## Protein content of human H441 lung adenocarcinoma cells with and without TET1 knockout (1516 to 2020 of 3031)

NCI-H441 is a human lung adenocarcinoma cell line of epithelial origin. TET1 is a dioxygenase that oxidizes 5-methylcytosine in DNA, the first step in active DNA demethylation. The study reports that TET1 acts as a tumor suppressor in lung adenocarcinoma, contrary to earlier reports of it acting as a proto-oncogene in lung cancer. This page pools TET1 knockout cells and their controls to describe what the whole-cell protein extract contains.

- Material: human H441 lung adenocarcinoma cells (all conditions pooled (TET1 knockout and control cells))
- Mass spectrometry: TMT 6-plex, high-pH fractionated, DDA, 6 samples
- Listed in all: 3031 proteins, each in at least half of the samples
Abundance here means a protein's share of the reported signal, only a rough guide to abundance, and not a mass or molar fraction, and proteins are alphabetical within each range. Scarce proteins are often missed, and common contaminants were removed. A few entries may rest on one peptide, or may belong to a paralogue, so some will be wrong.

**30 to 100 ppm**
- AATF – Protein AATF
- ABCB7 – Iron-sulfur clusters transporter ABCB7, mitochondrial
- ABCF2 – ATP-binding cassette sub-family F member 2
- ACADSB – Short/branched chain specific acyl-CoA dehydrogenase, mitochondrial
- AGFG1 – Arf-GAP domain and FG repeat-containing protein 1
- AGK – Acylglycerol kinase, mitochondrial
- AKR7A2 – Aflatoxin B1 aldehyde reductase member 2
- APEH – Acylamino-acid-releasing enzyme
- ARF5 – ADP-ribosylation factor 5
- ASH2L – Set1/Ash2 histone methyltransferase complex subunit ASH2
- ATAD3B – ATPase family AAA domain-containing protein 3B
- ATP2C1 – Calcium-transporting ATPase type 2C member 1
- ATP6AP1 – V-type proton ATPase subunit S1
- ATXN2L – Ataxin-2-like protein
- AZGP1 – Zinc-alpha-2-glycoprotein
- B2M – Beta-2-microglobulin
- B4GAT1 – Beta-1,4-glucuronyltransferase 1
- BRD4 – Bromodomain-containing protein 4
- BTF3 – Transcription factor BTF3
- C1D – Nuclear nucleic acid-binding protein C1D
- C1QBP – Complement component 1 Q subcomponent-binding protein, mitochondrial
- CCNT1 – Cyclin-T1
- CHMP1A – Charged multivesicular body protein 1a
- CNPY2 – Protein canopy homolog 2
- COPS4 – COP9 signalosome complex subunit 4
- CORO1A – Coronin-1A
- CPT1A – Carnitine O-palmitoyltransferase 1, liver isoform
- CRNKL1 – Crooked neck-like protein 1
- CSTF3 – Cleavage stimulation factor subunit 3
- CYB5B – Cytochrome b5 type B
- CYP51A1 – Lanosterol 14-alpha demethylase
- DBT – Lipoamide acyltransferase component of branched-chain alpha-keto acid dehydrogenase complex, mitochondrial
- DDX42 – ATP-dependent RNA helicase DDX42
- DDX56 – Probable ATP-dependent RNA helicase DDX56
- DERL1 – Derlin-1
- DPP4 – Dipeptidyl peptidase 4
- EHD1 – EH domain-containing protein 1
- EIF5 – Eukaryotic translation initiation factor 5
- ELAC2 – Zinc phosphodiesterase ELAC protein 2
- ERBIN – Erbin
- ETFDH – Electron transfer flavoprotein-ubiquinone oxidoreductase, mitochondrial
- FKBP4 – Peptidyl-prolyl cis-trans isomerase FKBP4
- FKBP5 – Peptidyl-prolyl cis-trans isomerase FKBP5
- FRG1 – Protein FRG1
- GCSH – Glycine cleavage system H protein, mitochondrial
- GGH – Gamma-glutamyl hydrolase
- GLB1 – Beta-galactosidase
- GOLGA5 – Golgin subfamily A member 5
- GOLPH3 – Golgi phosphoprotein 3
- GOPC – Golgi-associated PDZ and coiled-coil motif-containing protein
- GOT1 – Aspartate aminotransferase, cytoplasmic
- HDAC2 – Histone deacetylase 2
- HGS – Hepatocyte growth factor-regulated tyrosine kinase substrate
- HK2 – Hexokinase-2
- HMG20A – High mobility group protein 20A
- HPRT1 – Hypoxanthine-guanine phosphoribosyltransferase
- HSPA4 – Heat shock 70 kDa protein 4
- IFI30 – Gamma-interferon-inducible lysosomal thiol reductase
- ILVBL – 2-hydroxyacyl-CoA lyase 2
- ITPRID2 – Protein ITPRID2
- JPT1 – Jupiter microtubule associated homolog 1
- KPNA1 – Importin subunit alpha-5
- KPNA6 – Importin subunit alpha-7
- KRI1 – Protein KRI1 homolog
- LIMCH1 – LIM and calponin homology domains-containing protein 1
- LPP – Lipoma-preferred partner
- MAIP1 – m-AAA protease-interacting protein 1, mitochondrial
- MAP1LC3B2 – Microtubule-associated protein 1 light chain 3 beta 2
- MAPRE1 – Microtubule-associated protein RP/EB family member 1
- MDH1 – Malate dehydrogenase, cytoplasmic
- MECP2 – Methyl-CpG-binding protein 2
- MECR – Enoyl-[acyl-carrier-protein] reductase, mitochondrial
- MELTF – Melanotransferrin
- MLPH – Melanophilin
- MMP14 – Matrix metalloproteinase-14
- MRPL14 – Large ribosomal subunit protein uL14m
- MRPL17 – Large ribosomal subunit protein bL17m
- MRPL45 – Large ribosomal subunit protein mL45
- MRPL49 – Large ribosomal subunit protein mL49
- MRPS27 – Small ribosomal subunit protein mS27
- MSH6 – DNA mismatch repair protein Msh6
- MYO5C – Unconventional myosin-Vc
- NAA10 – N-alpha-acetyltransferase 10
- NAA15 – N-alpha-acetyltransferase 15, NatA auxiliary subunit
- NCBP1 – Nuclear cap-binding protein subunit 1
- NCOA5 – Nuclear receptor coactivator 5
- NCSTN – Nicastrin
- NDUFB3 – NADH dehydrogenase [ubiquinone] 1 beta subcomplex subunit 3
- NDUFB7 – NADH dehydrogenase [ubiquinone] 1 beta subcomplex subunit 7
- NDUFS7 – NADH dehydrogenase [ubiquinone] iron-sulfur protein 7, mitochondrial
- NHERF2 – Na(+)/H(+) exchange regulatory cofactor NHE-RF2
- NUP62 – Nuclear pore glycoprotein p62
- OCLN – Occludin
- PALM2AKAP2 – PALM2-AKAP2 fusion protein
- PCNP – PEST proteolytic signal-containing nuclear protein
- PEBP1 – Phosphatidylethanolamine-binding protein 1
- PGM1 – Phosphoglucomutase-1
- PNPT1 – Polyribonucleotide nucleotidyltransferase 1, mitochondrial
- PON3 – Serum paraoxonase/lactonase 3
- PPP6C – Serine/threonine-protein phosphatase 6 catalytic subunit
- PQBP1 – Polyglutamine-binding protein 1
- PRDX4 – Peroxiredoxin-4
- PREB – Guanine nucleotide-exchange factor SEC12
- PSMC6 – 26S proteasome regulatory subunit 10B
- PSPC1 – Paraspeckle component 1
- PTPRJ – Receptor-type tyrosine-protein phosphatase eta
- PURA – Transcriptional activator protein Pur-alpha
- RAB5B – Ras-related protein Rab-5B
- RAD50 – DNA repair protein RAD50
- RBX1 – E3 ubiquitin-protein ligase RBX1
- RCC2 – Protein RCC2
- RCOR1 – REST corepressor 1
- REXO4 – RNA exonuclease 4
- RIF1 – Telomere-associated protein RIF1
- RNF20 – E3 ubiquitin-protein ligase BRE1A
- SARS1 – Serine--tRNA ligase, cytoplasmic
- SCAMP4 – Secretory carrier-associated membrane protein 4
- SELENOF – Selenoprotein F
- SF3B4 – Splicing factor 3B subunit 4
- SLC43A3 – Equilibrative nucleobase transporter 1
- SLC7A5 – Large neutral amino acids transporter small subunit 1
- SMARCA4 – SWI/SNF-related matrix-associated actin-dependent regulator of chromatin subfamily A member 4
- SMARCB1 – SWI/SNF-related matrix-associated actin-dependent regulator of chromatin subfamily B member 1
- SMC4 – Structural maintenance of chromosomes protein 4
- SMCHD1 – Structural maintenance of chromosomes flexible hinge domain-containing protein 1
- SMIM12 – Small integral membrane protein 12
- SNW1 – SNW domain-containing protein 1
- SNX27 – Sorting nexin-27
- SRP72 – Signal recognition particle subunit SRP72
- SYMPK – Symplekin
- THOC5 – THO complex subunit 5
- THYN1 – Thymocyte nuclear protein 1
- TMEM192 – Transmembrane protein 192
- TMEM63A – Mechanosensitive cation channel TMEM63A
- TVP23C – Golgi apparatus membrane protein TVP23 homolog C
- UBE2L3 – Ubiquitin-conjugating enzyme E2 L3
- UFL1 – E3 UFM1-protein ligase 1
- USP14 – Ubiquitin carboxyl-terminal hydrolase 14
- UTP14A – U3 small nucleolar RNA-associated protein 14 homolog A
- YIPF4 – Protein YIPF4
- ZC3H15 – Zinc finger CCCH domain-containing protein 15
- ZNF207 – BUB3-interacting and GLEBS motif-containing protein ZNF207
- ZNF638 – Zinc finger protein 638

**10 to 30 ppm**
- AARS2 – Alanine--tRNA ligase, mitochondrial
- ABCC3 – ATP-binding cassette sub-family C member 3
- ACBD3 – Golgi resident protein GCP60
- ACO1 – Cytoplasmic aconitate hydratase
- ACOX3 – Peroxisomal acyl-coenzyme A oxidase 3
- ACSF3 – Malonate--CoA ligase ACSF3, mitochondrial
- ADAM15 – Disintegrin and metalloproteinase domain-containing protein 15
- AFG3L2 – Mitochondrial inner membrane m-AAA protease component AFG3L2
- AGRN – Agrin
- AHCTF1 – Protein ELYS
- AIMP1 – Aminoacyl tRNA synthase complex-interacting multifunctional protein 1
- AKAP9 – A-kinase anchor protein 9
- ALDH3B1 – Aldehyde dehydrogenase family 3 member B1
- ANXA7 – Annexin A7
- AP1S3 – AP-1 complex subunit sigma-3
- AP2A2 – AP-2 complex subunit alpha-2
- AP3B1 – AP-3 complex subunit beta-1
- AQR – RNA helicase aquarius
- ARF6 – ADP-ribosylation factor 6
- ARFGAP3 – ADP-ribosylation factor GTPase-activating protein 3
- ARFIP1 – Arfaptin-1
- ARFRP1 – ADP-ribosylation factor-related protein 1
- ARG1 – Arginase-1
- ARPC1B – Actin-related protein 2/3 complex subunit 1B
- ARRB1 – Beta-arrestin-1
- ASL – Argininosuccinate lyase
- ATAD1 – Outer mitochondrial transmembrane helix translocase
- ATAD2 – ATPase family AAA domain-containing protein 2
- ATP2B4 – Plasma membrane calcium-transporting ATPase 4
- ATP6V0A1 – V-type proton ATPase 116 kDa subunit a 1
- ATP6V1G1 – V-type proton ATPase subunit G 1
- ATP9A – Probable phospholipid-transporting ATPase IIA
- BAIAP2 – BAR/IMD domain-containing adapter protein 2
- BCAM – Basal cell adhesion molecule
- BCAT2 – Branched-chain-amino-acid aminotransferase, mitochondrial
- BCL7C – B-cell CLL/lymphoma 7 protein family member C
- BUD31 – Protein BUD31 homolog
- BYSL – Bystin
- CAMK2G – Calcium/calmodulin-dependent protein kinase type II subunit gamma
- CAPZA2 – F-actin-capping protein subunit alpha-2
- CARM1 – Histone-arginine methyltransferase CARM1
- CARS1 – Cysteine--tRNA ligase, cytoplasmic
- CBFB – Core-binding factor subunit beta
- CCNY – Cyclin-Y
- CD276 – CD276 antigen
- CD2AP – CD2-associated protein
- CD40 – Tumor necrosis factor receptor superfamily member 5
- CDCP1 – CUB domain-containing protein 1
- CDK12 – Cyclin-dependent kinase 12
- CDV3 – Protein CDV3 homolog
- CHD1 – Chromodomain-helicase-DNA-binding protein 1
- CHD2 – Chromodomain-helicase-DNA-binding protein 2
- CHP1 – Calcineurin B homologous protein 1
- CLPP – ATP-dependent Clp protease proteolytic subunit, mitochondrial
- CNN2 – Calponin-2
- COPE – Coatomer subunit epsilon
- COPS5 – COP9 signalosome complex subunit 5
- COPS7B – COP9 signalosome complex subunit 7b
- COPZ1 – Coatomer subunit zeta-1
- COX15 – Heme A synthase COX15
- CPSF2 – Cleavage and polyadenylation specificity factor subunit 2
- CTBP1 – C-terminal-binding protein 1
- CWC15 – Spliceosome-associated protein CWC15 homolog
- DAG1 – Dystroglycan 1
- DCAF13 – DDB1- and CUL4-associated factor 13
- DDAH1 – N(G),N(G)-dimethylarginine dimethylaminohydrolase 1
- DDX10 – Probable ATP-dependent RNA helicase DDX10
- DDX47 – Probable ATP-dependent RNA helicase DDX47
- DDX50 – ATP-dependent RNA helicase DDX50
- DECR2 – Peroxisomal 2,4-dienoyl-CoA reductase [(3E)-enoyl-CoA-producing]
- DHODH – Dihydroorotate dehydrogenase (quinone), mitochondrial
- DIABLO – Diablo IAP-binding mitochondrial protein
- DIAPH1 – Protein diaphanous homolog 1
- DNAJB6 – DnaJ homolog subfamily B member 6
- DNAJC19 – Mitochondrial import inner membrane translocase subunit TIM14
- DNAJC3 – DnaJ homolog subfamily C member 3
- DNM2 – Dynamin-2
- DPF2 – Zinc finger protein ubi-d4
- DPY19L1 – Protein C-mannosyl-transferase DPY19L1
- DPY30 – Protein dpy-30 homolog
- DPYSL2 – Dihydropyrimidinase-related protein 2
- DSC2 – Desmocollin-2
- DYNC1LI2 – Cytoplasmic dynein 1 light intermediate chain 2
- EEF1A2 – Elongation factor 1-alpha 2
- EFHD2 – EF-hand domain-containing protein D2
- EHBP1L1 – EH domain-binding protein 1-like protein 1
- EHMT2 – Histone-lysine N-methyltransferase EHMT2
- EIF2AK2 – Interferon-induced, double-stranded RNA-activated protein kinase
- EIF3D – Eukaryotic translation initiation factor 3 subunit D
- EIF3G – Eukaryotic translation initiation factor 3 subunit G
- EIF3J – Eukaryotic translation initiation factor 3 subunit J
- EIF5B – Eukaryotic translation initiation factor 5B
- ELOC – Elongin-C
- EMC10 – ER membrane protein complex subunit 10
- EMC8 – ER membrane protein complex subunit 8
- EPB41 – Protein 4.1
- EPS15L1 – Epidermal growth factor receptor substrate 15-like 1
- ETF1 – Eukaryotic peptide chain release factor subunit 1
- EXOC1 – Exocyst complex component 1
- EXOC4 – Exocyst complex component 4
- EXOSC7 – Exosome complex component RRP42
- EXOSC8 – Exosome complex component RRP43
- FAHD1 – Oxaloacetate tautomerase FAHD1, mitochondrial
- FAHD2B – Oxaloacetate tautomerase FAHD2B, mitochondrial
- FAM50A – Protein FAM50A
- FARSA – Phenylalanine--tRNA ligase alpha subunit
- FDFT1 – Squalene synthase
- FDX1 – Adrenodoxin, mitochondrial
- FIP1L1 – Pre-mRNA 3'-end-processing factor FIP1
- FKBP1A – Peptidyl-prolyl cis-trans isomerase FKBP1A
- FLII – Protein flightless-1 homolog
- FNDC3A – Fibronectin type-III domain-containing protein 3A
- FNDC3B – Fibronectin type III domain-containing protein 3B
- FOXA1 – Hepatocyte nuclear factor 3-alpha
- FOXK1 – Forkhead box protein K1
- FTSJ3 – pre-rRNA 2'-O-ribose RNA methyltransferase FTSJ3
- FUCA2 – Plasma alpha-L-fucosidase
- FZD6 – Frizzled-6
- GALNT5 – Polypeptide N-acetylgalactosaminyltransferase 5
- GATAD2A – Transcriptional repressor p66-alpha
- GCDH – Glutaryl-CoA dehydrogenase, mitochondrial
- GCN1 – Stalled ribosome sensor GCN1
- GHITM – Growth hormone-inducible transmembrane protein
- GLYR1 – Cytokine-like nuclear factor N-PAC
- GMFB – Glia maturation factor beta
- GMPS – GMP synthase [glutamine-hydrolyzing]
- GNPDA1 – Glucosamine-6-phosphate deaminase 1
- GOLGA4 – Golgin subfamily A member 4
- GPS1 – COP9 signalosome complex subunit 1
- GPS2 – G protein pathway suppressor 2
- GPT2 – Alanine aminotransferase 2
- GPX8 – Probable glutathione peroxidase 8
- GRN – Progranulin
- GRSF1 – G-rich sequence factor 1
- GSPT1 – Eukaryotic peptide chain release factor GTP-binding subunit ERF3A
- GSS – Glutathione synthetase
- GTPBP10 – GTP-binding protein 10
- GULP1 – PTB domain-containing engulfment adapter protein 1
- HARS2 – Histidine--tRNA ligase, mitochondrial
- HDGFL2 – Hepatoma-derived growth factor-related protein 2
- HEBP1 – Heme-binding protein 1
- HEXIM1 – Protein HEXIM1
- HIBADH – 3-hydroxyisobutyrate dehydrogenase, mitochondrial
- HMOX1 – Heme oxygenase 1
- HNRNPH2 – Heterogeneous nuclear ribonucleoprotein H2
- HSPA4L – Heat shock 70 kDa protein 4L
- IMP3 – U3 small nucleolar ribonucleoprotein protein IMP3
- IPO7 – Importin-7
- ISOC1 – Isochorismatase domain-containing protein 1
- IST1 – IST1 homolog
- ITGB2 – Integrin beta-2
- ITGB5 – Integrin beta-5
- IVL – Involucrin
- JPT2 – Jupiter microtubule associated homolog 2
- KHDRBS3 – KH domain-containing, RNA-binding, signal transduction-associated protein 3
- KIAA2013 – Uncharacterized protein KIAA2013
- KIF4A – Chromosome-associated kinesin KIF4A
- LAMB3 – Laminin subunit beta-3
- LARP4 – La-related protein 4
- LAS1L – Ribosomal biogenesis protein LAS1L
- LDLR – Low-density lipoprotein receptor
- LEMD2 – LEM domain-containing protein 2
- LRRC47 – Leucine-rich repeat-containing protein 47
- LSM6 – U6 snRNA-associated Sm-like protein LSm6
- LYAR – Cell growth-regulating nucleolar protein
- MAD1L1 – Mitotic spindle assembly checkpoint protein MAD1
- MAK16 – Protein MAK16 homolog
- MANBA – Beta-mannosidase
- MAOA – Amine oxidase [flavin-containing] A
- MAX – Protein max
- MBOAT7 – Membrane-bound acylglycerophosphatidylinositol O-acyltransferase MBOAT7
- MCCC1 – Methylcrotonoyl-CoA carboxylase subunit alpha, mitochondrial
- MCU – Calcium uniporter protein, mitochondrial
- MED1 – Mediator of RNA polymerase II transcription subunit 1
- MESD – LRP chaperone MESD
- MFN2 – Mitofusin-2
- MGAT1 – Alpha-1,3-mannosyl-glycoprotein 2-beta-N-acetylglucosaminyltransferase
- MICOS13 – MICOS complex subunit MIC13
- MICU1 – Calcium uptake protein 1, mitochondrial
- MIX23 – Protein MIX23
- MMUT – Methylmalonyl-CoA mutase, mitochondrial
- MOB1B – MOB kinase activator 1B
- MOB4 – MOB-like protein phocein
- MPZL2 – Myelin protein zero-like protein 2
- MRPL10 – Large ribosomal subunit protein uL10m
- MRPL18 – Large ribosomal subunit protein uL18m
- MRPL28 – Large ribosomal subunit protein bL28m
- MRPL30 – Large ribosomal subunit protein uL30m
- MRPL54 – Large ribosomal subunit protein mL54
- MRPS12 – Small ribosomal subunit protein uS12m
- MRPS23 – Small ribosomal subunit protein mS23
- MRPS5 – Small ribosomal subunit protein uS5m
- MRTO4 – mRNA turnover protein 4 homolog
- MT1L – Metallothionein-1L
- MTA3 – Metastasis-associated protein MTA3
- MTCH2 – Mitochondrial carrier homolog 2
- MTPN – Myotrophin
- MYO18A – Unconventional myosin-XVIIIa
- NAP1L4 – Nucleosome assembly protein 1-like 4
- NDRG1 – Protein NDRG1
- NDUFA2 – NADH dehydrogenase [ubiquinone] 1 alpha subcomplex subunit 2
- NDUFB10 – NADH dehydrogenase [ubiquinone] 1 beta subcomplex subunit 10
- NDUFB6 – NADH dehydrogenase [ubiquinone] 1 beta subcomplex subunit 6
- NDUFS4 – NADH dehydrogenase [ubiquinone] iron-sulfur protein 4, mitochondrial
- NELFB – Negative elongation factor B
- NFYB – Nuclear transcription factor Y subunit beta
- NIPBL – Nipped-B-like protein
- NIPSNAP3A – Protein NipSnap homolog 3A
- NLN – Neurolysin, mitochondrial
- NME1 – Nucleoside diphosphate kinase A
- NME3 – Nucleoside diphosphate kinase 3
- NOP16 – Nucleolar protein 16
- NOP2 – 28S rRNA (cytosine(4447)-C(5))-methyltransferase
- NSRP1 – Nuclear speckle splicing regulatory protein 1
- NUP35 – Nucleoporin NUP35
- NXF1 – Nuclear RNA export factor 1
- OLA1 – Obg-like ATPase 1
- ORC2 – Origin recognition complex subunit 2
- OSBPL8 – Oxysterol-binding protein-related protein 8
- OSMR – Oncostatin-M-specific receptor subunit beta
- OXA1L – Mitochondrial inner membrane protein OXA1L
- PACSIN2 – Protein kinase C and casein kinase substrate in neurons protein 2
- PAK1IP1 – p21-activated protein kinase-interacting protein 1
- PAK2 – Serine/threonine-protein kinase PAK 2
- PATJ – InaD-like protein
- PCBD2 – Pterin-4-alpha-carbinolamine dehydratase 2
- PDCD5 – Programmed cell death protein 5
- PDK1 – [Pyruvate dehydrogenase (acetyl-transferring)] kinase isozyme 1, mitochondrial
- PDPR – Pyruvate dehydrogenase phosphatase regulatory subunit, mitochondrial
- PELP1 – Proline-, glutamic acid- and leucine-rich protein 1
- PFDN5 – Prefoldin subunit 5
- PGRMC2 – Membrane-associated progesterone receptor component 2
- PHC2 – Polyhomeotic-like protein 2
- PI4K2A – Phosphatidylinositol 4-kinase type 2-alpha
- PI4K2B – Phosphatidylinositol 4-kinase type 2-beta
- PIP4K2C – Phosphatidylinositol 5-phosphate 4-kinase type-2 gamma
- PLAT – Tissue-type plasminogen activator
- PLGRKT – Plasminogen receptor (KT)
- PLOD3 – Multifunctional procollagen lysine hydroxylase and glycosyltransferase LH3
- PLS1 – Plastin-1
- POGZ – Pogo transposable element with ZNF domain
- POLD1 – DNA polymerase delta catalytic subunit
- POLR1A – DNA-directed RNA polymerase I subunit RPA1
- POLR2B – DNA-directed RNA polymerase II subunit RPB2
- PPIE – Peptidyl-prolyl cis-trans isomerase E
- PPP1R7 – Protein phosphatase 1 regulatory subunit 7
- PPP4R2 – Serine/threonine-protein phosphatase 4 regulatory subunit 2
- PPP6R3 – Serine/threonine-protein phosphatase 6 regulatory subunit 3
- PRKAA1 – 5'-AMP-activated protein kinase catalytic subunit alpha-1
- PRPF38A – Pre-mRNA-splicing factor 38A
- PRRC2C – Protein PRRC2C
- PSMB5 – Proteasome subunit beta type-5
- PTDSS1 – Phosphatidylserine synthase 1
- PTGR3 – Prostaglandin reductase 3
- PTK7 – Inactive tyrosine-protein kinase 7
- PUS1 – Pseudouridylate synthase 1 homolog
- PUS7 – Pseudouridylate synthase 7 homolog
- RAB38 – Ras-related protein Rab-38
- RAB43 – Ras-related protein Rab-43
- RAB5A – Ras-related protein Rab-5A
- RANBP3 – Ran-binding protein 3
- RBM5 – RNA-binding protein 5
- RHOT1 – Mitochondrial Rho GTPase 1
- RNF185 – E3 ubiquitin-protein ligase RNF185
- RNF213 – E3 ubiquitin-protein ligase RNF213
- RNF32-DT – Putative transmembrane protein RNF32-DT
- RO60 – RNA-binding protein RO60
- RPA2 – Replication protein A 32 kDa subunit
- RPL36 – Large ribosomal subunit protein eL36
- RPL7L1 – Ribosomal protein uL30-like
- RRAGB – Ras-related GTP-binding protein B
- RRAGC – Ras-related GTP-binding protein C
- SAP30BP – SAP30-binding protein
- SARG – Specifically androgen-regulated gene protein
- SARS2 – Serine--tRNA ligase, mitochondrial
- SCD – Stearoyl-CoA desaturase
- SCRIB – Protein scribble homolog
- SDAD1 – Protein SDA1 homolog
- SDHB – Succinate dehydrogenase [ubiquinone] iron-sulfur subunit, mitochondrial
- SEC16A – Protein transport protein Sec16A
- SEC23IP – SEC23-interacting protein
- SEPTIN9 – Septin-9
- SERPINB6 – Serpin B6
- SFN – 14-3-3 protein sigma
- SFT2D3 – Vesicle transport protein SFT2C
- SH3GL1 – Endophilin-A2
- SH3GLB2 – Endophilin-B2
- SH3KBP1 – SH3 domain-containing kinase-binding protein 1
- SLC27A2 – Long-chain fatty acid transport protein 2
- SLC27A4 – Long-chain fatty acid transport protein 4
- SLC30A7 – Zinc transporter 7
- SLC35F2 – Solute carrier family 35 member F2
- SMAP – Small acidic protein
- SMARCA1 – SWI/SNF-related matrix-associated actin-dependent regulator of chromatin subfamily A member 1
- SMARCAD1 – SWI/SNF-related matrix-associated actin-dependent regulator of chromatin subfamily A containing DEAD/H box 1
- SNAP29 – Synaptosomal-associated protein 29
- SPINT1 – Kunitz-type protease inhibitor 1
- SPINT2 – Kunitz-type protease inhibitor 2
- SPTB – Spectrin beta chain, erythrocytic
- SPTLC1 – Serine palmitoyltransferase 1
- SRC – Proto-oncogene tyrosine-protein kinase Src
- SRFBP1 – Serum response factor-binding protein 1
- SRI – Sorcin
- SRSF4 – Serine/arginine-rich splicing factor 4
- STAM2 – Signal transducing adapter molecule 2
- STEAP4 – Metalloreductase STEAP4
- STRAP – Serine-threonine kinase receptor-associated protein
- STRN – Striatin
- STUB1 – E3 ubiquitin-protein ligase CHIP
- STX6 – Syntaxin-6
- STX8 – Syntaxin-8
- SUPT5H – Transcription elongation factor SPT5
- SUPV3L1 – ATP-dependent RNA helicase SUPV3L1, mitochondrial
- SVIL – Supervillin
- SYNJ2BP – Synaptojanin-2-binding protein
- TBCB – Tubulin-folding cofactor B
- TBRG4 – FAST kinase domain-containing protein 4
- TCEA1 – Transcription elongation factor A protein 1
- THOC1 – THO complex subunit 1
- THOC3 – THO complex subunit 3
- TIMM13 – Mitochondrial import inner membrane translocase subunit Tim13
- TIMM50 – Mitochondrial import inner membrane translocase subunit TIM50
- TMA7B – Translation machinery-associated protein 7B
- TMBIM1 – Protein lifeguard 3
- TMEM165 – Putative divalent cation/proton antiporter TMEM165
- TMEM209 – Transmembrane protein 209
- TMEM30A – Cell cycle control protein 50A
- TMEM41A – Transmembrane protein 41A
- TMX2 – Thioredoxin-related transmembrane protein 2
- TNKS1BP1 – 182 kDa tankyrase-1-binding protein
- TOMM22 – Mitochondrial import receptor subunit TOM22 homolog
- TOP2B – DNA topoisomerase 2-beta
- TOR1AIP2 – Torsin-1A-interacting protein 2
- TOX4 – TOX high mobility group box family member 4
- TP53I3 – Quinone oxidoreductase PIG3
- TPBG – Trophoblast glycoprotein
- TPM2 – Tropomyosin beta chain
- TRAPPC3 – Trafficking protein particle complex subunit 3
- TRRAP – Transformation/transcription domain-associated protein
- TWF2 – Twinfilin-2
- TWSG1 – Twisted gastrulation protein homolog 1
- TXN2 – Thioredoxin, mitochondrial
- UBAP2L – Ubiquitin-associated protein 2-like
- UBE2K – Ubiquitin-conjugating enzyme E2 K
- UQCC1 – Ubiquinol-cytochrome c reductase complex assembly factor 1
- USP10 – Ubiquitin carboxyl-terminal hydrolase 10
- USP15 – Ubiquitin carboxyl-terminal hydrolase 15
- USP5 – Ubiquitin carboxyl-terminal hydrolase 5
- UTP18 – U3 small nucleolar RNA-associated protein 18 homolog
- UTP4 – U3 small nucleolar RNA-associated protein 4 homolog
- VKORC1L1 – Vitamin K epoxide reductase complex subunit 1-like protein 1
- WARS2 – Tryptophan--tRNA ligase, mitochondrial
- WASF2 – Actin-binding protein WASF2
- WFS1 – Wolframin
- YAP1 – Transcriptional coactivator YAP1
- YIPF6 – Protein YIPF6
- YTHDF3 – YTH domain-containing family protein 3
- YY1 – Transcriptional repressor protein YY1
- ZC3H14 – Zinc finger CCCH domain-containing protein 14
- ZCCHC8 – Zinc finger CCHC domain-containing protein 8
- ZMYM3 – Zinc finger MYM-type protein 3
- ZMYND8 – MYND-type zinc finger-containing chromatin reader ZMYND8